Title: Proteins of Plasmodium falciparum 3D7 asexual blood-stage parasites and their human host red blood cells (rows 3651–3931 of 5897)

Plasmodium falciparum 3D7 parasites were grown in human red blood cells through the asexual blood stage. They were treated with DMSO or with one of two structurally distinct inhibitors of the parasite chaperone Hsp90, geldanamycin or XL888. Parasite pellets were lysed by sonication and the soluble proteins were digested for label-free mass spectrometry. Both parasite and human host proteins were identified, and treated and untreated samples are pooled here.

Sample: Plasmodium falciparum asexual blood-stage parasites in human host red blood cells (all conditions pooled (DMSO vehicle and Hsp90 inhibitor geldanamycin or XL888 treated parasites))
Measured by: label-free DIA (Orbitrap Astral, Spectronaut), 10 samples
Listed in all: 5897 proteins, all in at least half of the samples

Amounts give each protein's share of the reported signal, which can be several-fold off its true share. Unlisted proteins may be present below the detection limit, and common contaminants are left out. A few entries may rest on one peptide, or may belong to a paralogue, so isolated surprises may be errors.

PRDX3 (Thioredoxin-dependent peroxide reductase, mitochondrial) from Homo sapiens: 30 ppm; HGS (Hepatocyte growth factor-regulated tyrosine kinase substrate) from Homo sapiens: 30 ppm; ATP6V1E1 (V-type proton ATPase subunit E 1) from Homo sapiens: 30 ppm; PF3D7_1414600 (mRNA guanylyltransferase) from Plasmodium falciparum: 30 ppm; HLA-C (HLA class I histocompatibility antigen, C alpha chain) from Homo sapiens: 30 ppm; PF3D7_0906910 (Tubulin-specific chaperone, putative) from Plasmodium falciparum: 30 ppm; PF3D7_1224600 (Holocytochrome c-type synthase) from Plasmodium falciparum: 30 ppm; ARPC2 (Actin-related protein 2/3 complex subunit 2) from Homo sapiens: 30 ppm; ARPC5 (Actin-related protein 2/3 complex subunit 5) from Homo sapiens: 30 ppm; ELMOD2 (ELMO domain-containing protein 2) from Homo sapiens: 30 ppm; PF3D7_1474700 (Protein kinase, putative) from Plasmodium falciparum: 30 ppm; TBCB (Tubulin-folding cofactor B) from Homo sapiens: 30 ppm; PF3D7_0415700 (Uncharacterized protein) from Plasmodium falciparum: 30 ppm; PF3D7_1444100 (MSP domain-containing protein) from Plasmodium falciparum: 30 ppm; PF3D7_1467200 (WD repeat-containing protein 79, putative) from Plasmodium falciparum: 30 ppm; PF3D7_0820900 (Uncharacterized protein) from Plasmodium falciparum: 30 ppm; PF3D7_1203300 (TBCC domain-containing protein, putative) from Plasmodium falciparum: 30 ppm; PF3D7_1028500 (Partial CSTF domain-containing protein, putative) from Plasmodium falciparum: 30 ppm; PF3D7_1323700 (Glideosome associated protein with multiple membrane spans 1) from Plasmodium falciparum: 30 ppm; NAP1L1 (Nucleosome assembly protein 1-like 1) from Homo sapiens: 30 ppm; APOL3 (Apolipoprotein L3) from Homo sapiens: 30 ppm; PF3D7_0217300 (AP complex subunit sigma) from Plasmodium falciparum: 30 ppm; PF3D7_0727000 (Vacuolar protein sorting-associated protein 53, putative) from Plasmodium falciparum: 30 ppm; TPMT (Thiopurine S-methyltransferase) from Homo sapiens: 30 ppm; PF3D7_0709600 (Ribonucleases P/MRP protein subunit POP1, putative) from Plasmodium falciparum: 30 ppm; VAPB (Vesicle-associated membrane protein-associated protein B/C) from Homo sapiens: 30 ppm.
PF3D7_1312100 (GYF domain-containing protein, putative) from Plasmodium falciparum: 30 ppm; TMEM14C (Transmembrane protein 14C) from Homo sapiens: 30 ppm; PF3D7_1209700 (Transmembrane protein) from Plasmodium falciparum: 30 ppm; GABARAPL2 (Gamma-aminobutyric acid receptor-associated protein-like 2) from Homo sapiens: 30 ppm; PF3D7_1470600 (RAP protein, putative) from Plasmodium falciparum: 30 ppm; PF3D7_1126400 (Mediator of RNA polymerase II transcription subunit 21, putative) from Plasmodium falciparum: 30 ppm; PF3D7_1222500 (Diphthine--ammonia ligase) from Plasmodium falciparum: 30 ppm; PF3D7_0304900 (Uncharacterized protein) from Plasmodium falciparum: 30 ppm; DCAF11 (DDB1- and CUL4-associated factor 11) from Homo sapiens: 30 ppm; PF3D7_1360000 (ATP synthase-associated protein, putative) from Plasmodium falciparum: 30 ppm; PF3D7_1427400.2 (Uncharacterized protein) from Plasmodium falciparum: 29 ppm, seen in 8 of 10; HNRNPF (Heterogeneous nuclear ribonucleoprotein F) from Homo sapiens: 29 ppm; PF3D7_0613300 (Rhoptry protein ROP14) from Plasmodium falciparum: 29 ppm; ACAT2 (Acetyl-CoA acetyltransferase, cytosolic) from Homo sapiens: 29 ppm; PF3D7_1104300 (Uncharacterized protein) from Plasmodium falciparum: 29 ppm; PF3D7_1334300 (MSP7-like protein) from Plasmodium falciparum: 29 ppm; PF3D7_0115600 (Rifin) from Plasmodium falciparum: 29 ppm; PF3D7_1015400 (RecQ mediated genome instability protein 1 OB-fold domain-containing protein) from Plasmodium falciparum: 29 ppm; HDAC1/HDAC2 (Histone deacetylase 1) from Homo sapiens: 29 ppm; PF3D7_1316500 (Pre-mRNA-processing factor 40, putative) from Plasmodium falciparum: 29 ppm; PF3D7_1007000 (BOS complex subunit TMEM147) from Plasmodium falciparum: 29 ppm; PF3D7_1013500 (Phosphoinositide phospholipase C) from Plasmodium falciparum: 29 ppm; FAS (Tumor necrosis factor receptor superfamily member 6) from Homo sapiens: 29 ppm; PF3D7_0104300 (Ubiquitin carboxyl-terminal hydrolase 1, putative) from Plasmodium falciparum: 29 ppm; PITPNA (Phosphatidylinositol transfer protein alpha isoform) from Homo sapiens: 29 ppm; CTSD (Cathepsin D) from Homo sapiens: 29 ppm, seen in 9 of 10.
PF3D7_1149100.2 (Uncharacterized protein) from Plasmodium falciparum: 29 ppm; FIBP (Acidic fibroblast growth factor intracellular-binding protein) from Homo sapiens: 29 ppm; RPS8 (Small ribosomal subunit protein eS8) from Homo sapiens: 29 ppm; PF3D7_1025200 (ATP synthase mitochondrial F1 complex assembly factor 2, putative) from Plasmodium falciparum: 29 ppm; PF3D7_0620100 (ATP synthase-associated protein, putative) from Plasmodium falciparum: 29 ppm; PF3D7_1015700.1 (Tubulin binding cofactor c, putative) from Plasmodium falciparum: 29 ppm; PF3D7_1343200 (tRNA guanosine-2'-O-methyltransferase, putative) from Plasmodium falciparum: 29 ppm; PF3D7_1241100 (Polyadenylation factor subunit 2, putative) from Plasmodium falciparum: 29 ppm; PF3D7_1245800 (Epsin-like protein, putative) from Plasmodium falciparum: 29 ppm; PF3D7_1127500 (Protein disulfide-isomerase, putative) from Plasmodium falciparum: 29 ppm; RPL29 (Large ribosomal subunit protein eL29) from Homo sapiens: 29 ppm; PF3D7_0204100 (Sel1 repeat-containing protein, putative) from Plasmodium falciparum: 29 ppm; PF3D7_1472600 (Protein disulfide-isomerase) from Plasmodium falciparum: 29 ppm; SEPTIN7 (Septin-7) from Homo sapiens: 29 ppm; PPR1 (Pentatricopeptide repeat-containing protein 1, apicoplast) from Plasmodium falciparum: 29 ppm; PF3D7_1231500 (Mitosis protein dim1, putative) from Plasmodium falciparum: 29 ppm; PF3D7_0425100 (Uncharacterized protein) from Plasmodium falciparum: 29 ppm; PF3D7_0827100 (Translation initiation factor IF-2, chloroplastic) from Plasmodium falciparum: 29 ppm; NAPG (Gamma-soluble NSF attachment protein) from Homo sapiens: 29 ppm; ARRB1 (Beta-arrestin-1) from Homo sapiens: 29 ppm; PPIL4 (Peptidyl-prolyl cis-trans isomerase-like 4) from Homo sapiens: 29 ppm; PF3D7_1479000 (Acyl-CoA synthetase) from Plasmodium falciparum: 29 ppm; BMP6 (Bone morphogenetic protein 6) from Homo sapiens: 29 ppm, seen in 9 of 10; PF3D7_1472800 (HSP20-like chaperone, putative) from Plasmodium falciparum: 29 ppm; RFESD (Rieske domain-containing protein) from Homo sapiens: 29 ppm; PF3D7_1216400 (Uncharacterized protein) from Plasmodium falciparum: 29 ppm.
PF3D7_0724100 (Uncharacterized protein) from Plasmodium falciparum: 29 ppm; PF3D7_0316400 (CS domain-containing protein) from Plasmodium falciparum: 29 ppm; PF3D7_0629600 (RNA-binding protein, putative) from Plasmodium falciparum: 29 ppm; CZIB (CXXC motif containing zinc binding protein) from Homo sapiens: 29 ppm; PF3D7_0726300 (DNA mismatch repair protein PMS1, putative) from Plasmodium falciparum: 29 ppm; PF3D7_0419400 (Oocyst capsule protein) from Plasmodium falciparum: 29 ppm; PF3D7_1468200 (Telomere length and silencing protein 1, putative) from Plasmodium falciparum: 29 ppm; PF3D7_1112100 (Protein kinase domain-containing protein) from Plasmodium falciparum: 29 ppm; PF3D7_1411200 (Rhomboid-like protease) from Plasmodium falciparum: 29 ppm; PF3D7_0717100 (Macro domain-containing protein) from Plasmodium falciparum: 29 ppm; PF3D7_1338900 (Serine/threonine protein kinase, putative) from Plasmodium falciparum: 29 ppm; VPS35 (Vacuolar protein sorting-associated protein 35) from Homo sapiens: 29 ppm; PF3D7_1106500 (Uncharacterized protein) from Plasmodium falciparum: 29 ppm; DCAF6 (DDB1- and CUL4-associated factor 6) from Homo sapiens: 29 ppm; PF3D7_0302700 (CDGSH iron-sulfur domain-containing protein, putative) from Plasmodium falciparum: 29 ppm; CASP1/CARD16 (Caspase-1) from Homo sapiens: 29 ppm; GCA (Grancalcin) from Homo sapiens: 29 ppm; PGM2 (Phosphopentomutase) from Homo sapiens: 29 ppm; NMNAT3 (Nicotinamide/nicotinic acid mononucleotide adenylyltransferase 3) from Homo sapiens: 29 ppm; PF3D7_1421900 (Copper transport protein) from Plasmodium falciparum: 29 ppm; PF3D7_0405000 (ATP-dependent RNA helicase) from Plasmodium falciparum: 29 ppm; PF3D7_1100300 (Rifin) from Plasmodium falciparum: 28 ppm; PF3D7_1218300 (AP-2 complex subunit mu, putative) from Plasmodium falciparum: 28 ppm; PF3D7_1467800 (IMS import disulfide relay-system CHCH-CHCH-like Cx9C domain-containing protein) from Plasmodium falciparum: 28 ppm; SLC4A7 (Sodium bicarbonate cotransporter 3) from Homo sapiens: 28 ppm, seen in 9 of 10; RPL6 (Large ribosomal subunit protein eL6) from Homo sapiens: 28 ppm.
ZIP1 (Zinc transporter ZIP1) from Plasmodium falciparum: 28 ppm; PF3D7_0730100 (tRNA pseudouridine synthase D, putative) from Plasmodium falciparum: 28 ppm, seen in 8 of 10; PF3D7_0206600 (DNA-directed RNA polymerase subunit) from Plasmodium falciparum: 28 ppm; PF3D7_0720900 (Tetratricopeptide repeat protein, putative) from Plasmodium falciparum: 28 ppm; PF3D7_1423800 (Vacuolar protein sorting-associated protein 3, putative) from Plasmodium falciparum: 28 ppm; ABCB6 (ABC transporter ATM1) from Plasmodium falciparum: 28 ppm; PF3D7_1108300 (4a-hydroxytetrahydrobiopterin dehydratase) from Plasmodium falciparum: 28 ppm; SH3BGRL3 (SH3 domain-binding glutamic acid-rich-like protein 3) from Homo sapiens: 28 ppm; PF3D7_1146900 (Protein YIPF) from Plasmodium falciparum: 28 ppm; PF3D7_0510400 (PDCD2 domain-containing protein, putative) from Plasmodium falciparum: 28 ppm; PF3D7_0914500 (Uncharacterized protein) from Plasmodium falciparum: 28 ppm; CDC42SE2 (CDC42 small effector protein 2) from Homo sapiens: 28 ppm; REXO2 (Oligoribonuclease, mitochondrial) from Homo sapiens: 28 ppm; PF3D7_1122700 (Fam-l protein) from Plasmodium falciparum: 28 ppm; PF3D7_1448300 (Uncharacterized protein) from Plasmodium falciparum: 28 ppm; PF3D7_1124500 (Pyruvate dehydrogenase E1 component subunit alpha) from Plasmodium falciparum: 28 ppm, seen in 9 of 10; PF3D7_0607900 (Uncharacterized protein) from Plasmodium falciparum: 28 ppm; PTPRA (Receptor-type tyrosine-protein phosphatase alpha) from Homo sapiens: 28 ppm; UMAD1 (UBAP1-MVB12-associated (UMA)-domain containing protein 1) from Homo sapiens: 28 ppm, seen in 8 of 10; SLC37A4 (Glucose-6-phosphate exchanger SLC37A4) from Homo sapiens: 28 ppm; GLTP (Glycolipid transfer protein) from Homo sapiens: 28 ppm; FP2B (Falcipain-2b) from Plasmodium falciparum: 28 ppm; MAN2C1 (Alpha-mannosidase 2C1) from Homo sapiens: 28 ppm; PF3D7_1031600 (GYF domain-containing protein) from Plasmodium falciparum: 28 ppm; NEDD8 (Ubiquitin-like protein NEDD8) from Homo sapiens: 28 ppm; PF3D7_0613800 (AP2 domain transcription factor, putative) from Plasmodium falciparum: 28 ppm.
TMED1 (Transmembrane emp24 domain-containing protein 1) from Homo sapiens: 28 ppm; PF3D7_1326800 (Syntaxin, Qa-SNARE family) from Plasmodium falciparum: 28 ppm; ANXA5 (Annexin A5) from Homo sapiens: 28 ppm; CMBL (Carboxymethylenebutenolidase homolog) from Homo sapiens: 28 ppm; RABL6 (Rab-like protein 6) from Homo sapiens: 28 ppm; TIPRL (TIP41-like protein) from Homo sapiens: 28 ppm; XPO4 (Exportin-4) from Homo sapiens: 28 ppm; TM9SF2 (Transmembrane 9 superfamily member 2) from Homo sapiens: 28 ppm; PF3D7_0826600 (SNARE protein, putative) from Plasmodium falciparum: 28 ppm; PF3D7_0108100 (Heptatricopeptide repeat-containing protein) from Plasmodium falciparum: 28 ppm; SERPINB1 (Leukocyte elastase inhibitor) from Homo sapiens: 28 ppm; PF3D7_1229700 (Uncharacterized protein) from Plasmodium falciparum: 28 ppm, seen in 9 of 10; PF3D7_0910300 (Uncharacterized protein) from Plasmodium falciparum: 28 ppm; PF3D7_0715300 (Calcium/calmodulin-dependent protein kinase, putative) from Plasmodium falciparum: 28 ppm; ZFYVE19 (Abscission/NoCut checkpoint regulator) from Homo sapiens: 28 ppm; ERAP1 (Endoplasmic reticulum aminopeptidase 1) from Homo sapiens: 28 ppm; ATP11B (Phospholipid-transporting ATPase IF) from Homo sapiens: 28 ppm; SMAP2 (Stromal membrane-associated protein 2) from Homo sapiens: 28 ppm, seen in 9 of 10; PF3D7_0724000 (Rab GTPase activator and protein kinase, putative) from Plasmodium falciparum: 28 ppm; AARS1 (Alanine--tRNA ligase, cytoplasmic) from Homo sapiens: 28 ppm; PF3D7_0214900 (Rhoptry neck protein 6) from Plasmodium falciparum: 28 ppm; PF3D7_1233800 (Uncharacterized protein) from Plasmodium falciparum: 28 ppm, seen in 8 of 10; SLC9A6 (Sodium/hydrogen exchanger 6) from Homo sapiens: 28 ppm; PF3D7_0525200 (Structural maintenance of chromosomes protein 6, putative) from Plasmodium falciparum: 28 ppm; LYPLA1 (Acyl-protein thioesterase 1) from Homo sapiens: 28 ppm; PLTP (Phospholipid transfer protein) from Homo sapiens: 27 ppm.
PF3D7_1415500 (Uncharacterized protein) from Plasmodium falciparum: 27 ppm; ATP6V1C1 (V-type proton ATPase subunit C 1) from Homo sapiens: 27 ppm; PF3D7_1302500 (Helicase ATP-binding domain-containing protein) from Plasmodium falciparum: 27 ppm; SLC25A3 (Solute carrier family 25 member 3) from Homo sapiens: 27 ppm; PF3D7_0417400 (Anaphase-promoting complex subunit 1) from Plasmodium falciparum: 27 ppm; PF3D7_1200500 (Rifin) from Plasmodium falciparum: 27 ppm; PF3D7_1326700 (Uncharacterized protein) from Plasmodium falciparum: 27 ppm; PF3D7_0628800 (Glutamyl-tRNA(Gln) amidotransferase subunit B) from Plasmodium falciparum: 27 ppm; PF3D7_1024300 (ATP synthase-associated protein, putative) from Plasmodium falciparum: 27 ppm; RPS25 (Small ribosomal subunit protein eS25) from Homo sapiens: 27 ppm, seen in 9 of 10; PF3D7_1429400 (rRNA (Adenosine-2'-O-)-methyltransferase, putative) from Plasmodium falciparum: 27 ppm; PF3D7_0713400 (GPCR-like receptor SR25) from Plasmodium falciparum: 27 ppm; PF3D7_1405400 (DNA mismatch repair protein, putative) from Plasmodium falciparum: 27 ppm; PF3D7_1030700 (RNA methyltransferase, putative) from Plasmodium falciparum: 27 ppm; PF3D7_0307900 (Uncharacterized protein) from Plasmodium falciparum: 27 ppm; PF3D7_1473900 (FMR1-interacting protein 1 conserved domain-containing protein) from Plasmodium falciparum: 27 ppm; PF3D7_1139200 (VPS9 domain-containing protein, putative) from Plasmodium falciparum: 27 ppm; DHRS7B (Dehydrogenase/reductase SDR family member 7B) from Homo sapiens: 27 ppm; PF3D7_0710800 (Protein transport protein USE1, putative) from Plasmodium falciparum: 27 ppm; LRTM1 (Leucine-rich repeat and transmembrane domain-containing protein 1) from Homo sapiens: 27 ppm, seen in 7 of 10; VCL (Vinculin) from Homo sapiens: 27 ppm; PF3D7_1339900 (ABC transporter B family member 5, putative) from Plasmodium falciparum: 27 ppm; PF3D7_1345300 (Cytochrome b-c1 complex subunit 8) from Plasmodium falciparum: 27 ppm; CMPK2 (UMP-CMP kinase 2, mitochondrial) from Homo sapiens: 27 ppm; PF3D7_0630900 (ATP-dependent RNA helicase) from Plasmodium falciparum: 27 ppm; PF3D7_1142800 (ATP synthase-associated protein, putative) from Plasmodium falciparum: 27 ppm.
LMNB2 (Lamin-B2) from Homo sapiens: 27 ppm; PF3D7_1359900 (Uncharacterized protein) from Plasmodium falciparum: 27 ppm; PF3D7_1035300 (Glutamate-rich protein GLURP) from Plasmodium falciparum: 27 ppm; PF3D7_0922900 (3-oxoacyl-[acyl-carrier-protein] reductase) from Plasmodium falciparum: 27 ppm; CD36 (Platelet glycoprotein 4) from Homo sapiens: 27 ppm; PF3D7_1211300 (DNA helicase) from Plasmodium falciparum: 27 ppm; PF3D7_0803600.1 (GRAM domain-containing protein) from Plasmodium falciparum: 27 ppm; PF3D7_1246600 (Pre-mRNA-splicing factor CWC26, putative) from Plasmodium falciparum: 27 ppm; FLAD1 (FAD synthase) from Homo sapiens: 27 ppm; PF3D7_0111900 (Mitochondrial distribution and morphology protein 35) from Plasmodium falciparum: 27 ppm; IL18 (Interleukin-18) from Homo sapiens: 27 ppm, seen in 9 of 10; PF3D7_0727100 (Uncharacterized protein) from Plasmodium falciparum: 27 ppm; PF3D7_1102900 (Plasmodium RESA N-terminal domain-containing protein) from Plasmodium falciparum: 27 ppm; PGRMC1 (Membrane-associated progesterone receptor component 1) from Homo sapiens: 27 ppm; EIF1AX (Eukaryotic translation initiation factor 1A, X-chromosomal) from Homo sapiens: 27 ppm; PF3D7_1317200 (AP2 domain transcription factor AP2-FG, putative) from Plasmodium falciparum: 27 ppm; PF3D7_0414900 (Armadillo-domain containing rhoptry protein) from Plasmodium falciparum: 27 ppm; PYGL (Glycogen phosphorylase, liver form) from Homo sapiens: 27 ppm, seen in 8 of 10; PF3D7_0221200 (Uncharacterized protein) from Plasmodium falciparum: 27 ppm; PF3D7_1309400 (HORMA domain protein, putative) from Plasmodium falciparum: 27 ppm; MAL13P1.304 (Uncharacterized protein MAL13P1.304) from Plasmodium falciparum: 27 ppm; PF3D7_1338600 (Uncharacterized protein) from Plasmodium falciparum: 27 ppm; IDH1 (Isocitrate dehydrogenase [NADP] cytoplasmic) from Homo sapiens: 27 ppm; PRPF8 (Pre-mRNA-processing-splicing factor 8) from Homo sapiens: 27 ppm; PF3D7_0408100 (Uncharacterized protein) from Plasmodium falciparum: 27 ppm; MAP4K4 (Mitogen-activated protein kinase kinase kinase kinase 4) from Homo sapiens: 27 ppm.
PF3D7_0317500 (Kinesin-5) from Plasmodium falciparum: 27 ppm; FNR (Ferredoxin--NADP reductase, apicoplast) from Plasmodium falciparum: 27 ppm; SIRT2 (NAD-dependent protein deacetylase sirtuin-2) from Homo sapiens: 27 ppm; ERLIN1 (Erlin-1) from Homo sapiens: 27 ppm; S100A11 (Protein S100-A11) from Homo sapiens: 27 ppm, seen in 9 of 10; PF3D7_1028200 (RING zinc finger protein, putative) from Plasmodium falciparum: 27 ppm; B2M (Beta-2-microglobulin) from Homo sapiens: 27 ppm; PF3D7_0305100 (Uncharacterized protein) from Plasmodium falciparum: 27 ppm; PF3D7_1236800 (Protein-S-isoprenylcysteine O-methyltransferase) from Plasmodium falciparum: 27 ppm; MYO18A (Unconventional myosin-XVIIIa) from Homo sapiens: 27 ppm; PF3D7_1002200 (Tryptophan-rich antigen 3) from Plasmodium falciparum: 27 ppm; PF3D7_1121000 (Palmitoyltransferase) from Plasmodium falciparum: 27 ppm; VAMP8 (Vesicle-associated membrane protein 8) from Homo sapiens: 27 ppm; PF3D7_1130000 (Phosphoacetylglucosamine mutase, putative) from Plasmodium falciparum: 27 ppm; RPS15A (Small ribosomal subunit protein uS8) from Homo sapiens: 27 ppm; PF3D7_1336400 (RanBPM and CLTH-like protein, putative) from Plasmodium falciparum: 27 ppm; SPCS3 (Signal peptidase complex subunit 3) from Homo sapiens: 27 ppm; PF3D7_1343600 (UDP-N-acetylglucosamine diphosphorylase) from Plasmodium falciparum: 27 ppm; LAMP1 (Lysosome-associated membrane glycoprotein 1) from Homo sapiens: 27 ppm; PF3D7_1114700 (non-specific serine/threonine protein kinase) from Plasmodium falciparum: 26 ppm; PF3D7_0918100 (Cytochrome b5-like heme/steroid binding protein, putative) from Plasmodium falciparum: 26 ppm, seen in 9 of 10; COPS7A (COP9 signalosome complex subunit 7a) from Homo sapiens: 26 ppm; ZBTB8OS (Protein archease) from Homo sapiens: 26 ppm; C1QBP (Complement component 1 Q subcomponent-binding protein, mitochondrial) from Homo sapiens: 26 ppm; LIME1 (Lck-interacting transmembrane adapter 1) from Homo sapiens: 26 ppm; PF3D7_1452100 (Leucine-rich repeat protein) from Plasmodium falciparum: 26 ppm.
SLK (STE20-like serine/threonine-protein kinase) from Homo sapiens: 26 ppm; RELL1 (RELT-like protein 1) from Homo sapiens: 26 ppm; ARPC1A (Actin-related protein 2/3 complex subunit 1A) from Homo sapiens: 26 ppm; HDDC2 (5'-deoxynucleotidase HDDC2) from Homo sapiens: 26 ppm; PF3D7_1342900 (AP2 domain transcription factor, putative) from Plasmodium falciparum: 26 ppm; PF3D7_0215500 (CID domain-containing protein) from Plasmodium falciparum: 26 ppm; SAAL1 (Protein SAAL1) from Homo sapiens: 26 ppm; PF3D7_1347900 (RAP domain-containing protein) from Plasmodium falciparum: 26 ppm; PF3D7_0626600 (Uncharacterized protein) from Plasmodium falciparum: 26 ppm; PF3D7_1472300 (Intimal thickness related receptor IRP domain-containing protein) from Plasmodium falciparum: 26 ppm; NUCB2 (Nucleobindin-2) from Homo sapiens: 26 ppm; VTI1B (Vesicle transport through interaction with t-SNAREs homolog 1B) from Homo sapiens: 26 ppm; PF3D7_1247100 (Uncharacterized protein) from Plasmodium falciparum: 26 ppm; PF3D7_1003600 (Inner membrane complex protein 1c, putative) from Plasmodium falciparum: 26 ppm; PF3D7_1214900 (Uncharacterized protein) from Plasmodium falciparum: 26 ppm, seen in 9 of 10; EEF1G (Elongation factor 1-gamma) from Homo sapiens: 26 ppm; ATG2A (Autophagy-related protein 2 homolog A) from Homo sapiens: 26 ppm; PF3D7_1241300 (Ribosome-binding factor A, putative) from Plasmodium falciparum: 26 ppm; FAM234A (Protein FAM234A) from Homo sapiens: 26 ppm; PF3D7_0819100 (BRIX domain, putative) from Plasmodium falciparum: 26 ppm; PF3D7_1419600 (Uncharacterized protein) from Plasmodium falciparum: 26 ppm; HIDE1 (Protein HIDE1) from Homo sapiens: 26 ppm; PF3D7_0104100 (Putative iron transporter) from Plasmodium falciparum: 26 ppm; PF3D7_1451000 (G domain-containing protein) from Plasmodium falciparum: 26 ppm; GNAI1 (Guanine nucleotide-binding protein G(i) subunit alpha-1) from Homo sapiens: 26 ppm; PF3D7_0322700 (Uncharacterized protein) from Plasmodium falciparum: 26 ppm.
PPIL1 (Peptidyl-prolyl cis-trans isomerase-like 1) from Homo sapiens: 26 ppm; PF3D7_1015100 (CWC16 domain-containing protein, putative) from Plasmodium falciparum: 26 ppm; PF3D7_0728400.1 (FAD assembly factor SdhE) from Plasmodium falciparum: 26 ppm, seen in 9 of 10; RPS12 (Small ribosomal subunit protein eS12) from Homo sapiens: 26 ppm; ZNF518A (Zinc finger protein 518A) from Homo sapiens: 26 ppm, seen in 9 of 10; PF3D7_1253000 (Gametocyte erythrocyte cytosolic protein) from Plasmodium falciparum: 26 ppm; PF3D7_1251800 (Uncharacterized protein) from Plasmodium falciparum: 26 ppm; SYK (Tyrosine-protein kinase SYK) from Homo sapiens: 26 ppm; PF3D7_1224100 (Uncharacterized protein) from Plasmodium falciparum: 26 ppm, seen in 9 of 10; PF3D7_0530600 (XAP-5 DNA binding protein, putative) from Plasmodium falciparum: 26 ppm; PF3D7_0303400 (Palmitoyltransferase) from Plasmodium falciparum: 26 ppm; PF3D7_1035400 (Merozoite surface protein 3) from Plasmodium falciparum: 26 ppm; PF3D7_1344900 (Transcription factor with AP2 domain(S)) from Plasmodium falciparum: 26 ppm; PF3D7_0716100 (Protein SDA1, putative) from Plasmodium falciparum: 26 ppm; OTULIN (Ubiquitin thioesterase otulin) from Homo sapiens: 26 ppm; NUMA1 (Nuclear mitotic apparatus protein 1) from Homo sapiens: 26 ppm; PF3D7_0310000 (50S ribosomal protein L9, apicoplast, putative) from Plasmodium falciparum: 26 ppm; TOP1 (DNA topoisomerase 1) from Homo sapiens: 26 ppm; LSM6 (U6 snRNA-associated Sm-like protein LSm6) from Homo sapiens: 26 ppm, seen in 9 of 10; PF3D7_1349300 (Tyrosine kinase-like protein) from Plasmodium falciparum: 26 ppm; ANXA1 (Annexin A1) from Homo sapiens: 26 ppm.